# Danio rerio cap2 Adenylyl cyclase-associated protein

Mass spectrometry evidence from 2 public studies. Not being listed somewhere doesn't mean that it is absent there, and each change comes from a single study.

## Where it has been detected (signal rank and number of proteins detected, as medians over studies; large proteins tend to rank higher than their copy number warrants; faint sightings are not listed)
ventricle [no. 790 of 5000 (1 study)]
atrium [no. 860 of 5300 (1 study)]
larval trunk [no. 1100 of 5700 (1 study)]